== yojK – Uncharacterized UDP-glucosyltransferase YojK in Bacillus subtilis [O31853] ==

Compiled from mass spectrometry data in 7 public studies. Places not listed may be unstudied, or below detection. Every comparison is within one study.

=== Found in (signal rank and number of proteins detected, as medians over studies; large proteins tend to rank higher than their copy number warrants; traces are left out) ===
spores and germinating cells  #600 of 1500 (1 study)
pellicle biofilm  #1200 of 2500 (1 study)
spores  #900 of 1300 (1 study)
cultured cells  #1100 of 1700 (1 study)

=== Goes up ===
subtilin-induced IsaA production (2 h) vs non-induced [cytosolic fraction of Bacillus subtilis 168 carrying pRAG3::isaA grown in LB medium]: quantified only in IsaA induced (n=3)
3% ethanol (60 min) vs untreated, in rsbRA/rsbS stop-codon strain [Bacillus subtilis PY79 cells with stop codons in rsbRA and rsbS and deletion of other stressosome components]: 1.6x (n=3)
30 min at 54 °C vs before heat shock, ymcA deletion [Bacillus subtilis cultures grown in LB medium at 37 °C]: 2.4x (n=3)
60 min at 54 °C vs before heat shock, ymcA deletion [Bacillus subtilis cultures grown in LB medium at 37 °C]: 2.3x (n=3)
20 h vs 8 h of biofilm growth [pellicle biofilm of Bacillus subtilis NCIB 3610]: 1.6x (n=3)